**Zyxin (ZYX), Gallus gallus**

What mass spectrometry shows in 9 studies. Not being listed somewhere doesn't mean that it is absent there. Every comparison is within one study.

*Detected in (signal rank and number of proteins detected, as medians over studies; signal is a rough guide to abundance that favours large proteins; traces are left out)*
DF-1 cells | rank 370 of 2800 (1 study)
DF-1 cells (Gallus gallus with Infectious bursal disease virus) | rank 510 of 2900 (1 study)
bursa of Fabricius (Gallus gallus with Reticuloendotheliosis virus) | rank 710 of 5600 (1 study)
embryonic fibroblasts | rank 540 of 2300 (1 study)
midbrain | rank 1100 of 5800 (1 study)
chondrogenic micromass culture | rank 1400 of 5900 (1 study)
brain | rank 2000 of 6300 (1 study)
liver | rank 2200 of 5300 (1 study)
DT40 cells | rank 2600 of 5100 (2 studies, 2000 to 3100)

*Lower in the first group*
chondrogenic micromass cultures from chicken embryonic limb bud chondroprogenitor cells | day 6 vs day 1 of chondrogenic culture | 2.6× (n=3)